Brown adipose tissue proteome in high-fat-diet obese versus chow-fed C57BL/6J mice

Adult male C57BL/6J mice were fed a high-fat diet to induce obesity, and their interscapular brown adipose tissue was compared with that of mice kept on normal chow. Obesity tends to impair brown fat, which loses thermogenic activity and accumulates lipid ('whitening'). ATP-citrate lyase (ACLY) makes cytosolic acetyl-CoA for de novo fatty acid synthesis, and the study links its loss in brown fat to copper overload.

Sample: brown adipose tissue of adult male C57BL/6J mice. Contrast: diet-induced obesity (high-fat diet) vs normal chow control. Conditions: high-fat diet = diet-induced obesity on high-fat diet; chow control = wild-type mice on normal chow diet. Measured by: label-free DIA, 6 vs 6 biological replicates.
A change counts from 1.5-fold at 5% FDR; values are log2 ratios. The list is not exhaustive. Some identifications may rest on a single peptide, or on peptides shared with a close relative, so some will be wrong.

Of 4260 proteins compared, 90 were higher and 79 lower in “high-fat diet” than in “chow control”.

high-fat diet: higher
Mrps24: +2.4; Fhl1: +2.2; Csrp3: +2.1; Trim67: +1.8; Apoc2: +1.8; Mlst8: +1.8; Traf5: +1.7; Apoa4: +1.6; Pir: +1.6; D17h6s53e: +1.5; Serf1/Serf2: +1.5; Aldoc: +1.5; Xpo5: +1.4; Glmn: +1.3; Saa4: +1.3; Psen1/Psen2: +1.3; Ccdc91: +1.3; Perm1: +1.3; Plin5: +1.3; Cd93: +1.3; Sncg: +1.2.
Apba3: +1.2; Parp9: +1.1; Ciao1: +1.1; Ighg2b: +1.1; Sod3: +1.1; Fam114a1: +1.1; Nudt6: +1.1; Gja1: +1.0; P01796 (Ig heavy chain V-III region A4): +1.0; Igkv6-17: +1.0; Fabp3: +1.0; mt-Nd2: +1.0; Exosc6: +1.0; Rpl32: +1.0; Pisd: +0.9; Csrp2: +0.9; Rpa2: +0.9; Bloc1s3: +0.9; C1qtnf9: +0.9; Irgq: +0.9; Caskin2: +0.9.
S100a10: +0.8; Cyp2j5: +0.8; Mpdz: +0.8; Tab1: +0.8; Stx2: +0.8; Myef2: +0.8; Sec14l2: +0.8; Serpina6: +0.8; Osbp: +0.8; Pon1: +0.8; Cpsf6: +0.8; B3glct: +0.8; Podxl: +0.8; Pfkfb2: +0.8; Fam20b: +0.8; Tor1aip2: +0.7; Map1b: +0.7; P01723 (Ig lambda-1 chain V region): +0.7; Npr3: +0.7; P06330 (Ig heavy chain V region AC38 205.12): +0.7; Smchd1: +0.7.
Hspa12a: +0.7; Selenop: +0.7; Brox: +0.7; Sparc: +0.7; Hmgcs1: +0.7; Cyp4v2: +0.7; Eif5a: +0.7; Fam177a1: +0.7; Srpra: +0.7; Psap: +0.7; Hbb-bh0/Hbb-bh1: +0.7; Ktn1: +0.6; Rpl36a: +0.6; Stub1: +0.6; Stom: +0.6; Acyp2: +0.6; Rpl34: +0.6; Csrp1: +0.6; Syngr1: +0.6; Plin4: +0.6; Thtpa: +0.6.
Nnmt: +0.6; Map3k5: +0.6; Flot2: +0.6; Cpt1a: +0.6; Cidec: +0.6; Mgll: +0.6.

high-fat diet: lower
B3gat3: -1.6; Sorcs2: -1.6; Serpina1e: -1.5; Cyp2e1: -1.5; Nup58: -1.4; Slc1a3: -1.4; Pabpn1: -1.2; Stxbp2: -1.2; Aacs: -1.1; Acly: -1.1; Cryzl1: -1.0; Ttl: -1.0; Cog3: -1.0; Prorp: -1.0; Etfrf1: -0.9; C8b: -0.9; Serac1: -0.9; Tfrc: -0.9.
Nif3l1: -0.9; Sec14l4: -0.9; Wdr45: -0.9; C8a: -0.9; Psmb8: -0.8; Cpsf3: -0.8; Larp4: -0.8; Ppp1r18: -0.8; Fasn: -0.8; Thumpd1: -0.8; Kyat1: -0.8; Thrsp: -0.8; Tfb2m: -0.8; Atp1a3: -0.7; Nup160: -0.7; Mta2: -0.7; Tmem214: -0.7; Pck2: -0.7.
Prodh: -0.7; Ebp: -0.7; Casp6: -0.7; Gtf2b: -0.7; Acat2: -0.7; Aarsd1: -0.7; Echdc1: -0.7; Tbc1d5: -0.7; Aldh16a1: -0.7; Srrm2: -0.7; Sh2b2: -0.6; Sdcbp: -0.6; Bcas3: -0.6; Nme3: -0.6; Pecr: -0.6; Ppox: -0.6; Ampd2: -0.6; Thoc1: -0.6.
Hsd11b1: -0.6; Nherf1: -0.6; Tsn: -0.6; Ptcd1: -0.6.

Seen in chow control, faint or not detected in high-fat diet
Anxa8: 6/6 replicates; Reep6: 5/6 replicates; Hdac10: 5/6 replicates; Ube2e1/Ube2e3/Ube2e2: 5/6 replicates; Gpx8: 5/6 replicates; Fkbp11: 6/6 replicates; Ndc1: 5/6 replicates; Ovca2: 5/6 replicates; Tbcc: 5/6 replicates; Cyp2f2: 6/6 replicates; Snx17: 5/6 replicates.
C2cd2l: 5/6 replicates; Otud6b: 6/6 replicates; Ctu2: 5/6 replicates; Lemd3: 6/6 replicates; Siglec1: 5/6 replicates; Poglut2: 5/6 replicates; Akap8l: 5/6 replicates; Polrmt: 5/6 replicates; Zc3h11a: 5/6 replicates; Lrch3: 5/6 replicates.

Lipogenic enzymes Acly and Fasn are lower in brown fat of obese mice, consistent with dietary fat suppressing de novo lipogenesis. Several plasma and immune proteins are higher, including immunoglobulin chains, Apoa4, Apoc2 and Saa4, which may reflect circulating lipoproteins and immune-cell infiltration in obese fat. The rise in the muscle-type LIM proteins Fhl1 and Csrp3 could partly come from adjacent skeletal muscle, which often contaminates dissected interscapular brown fat.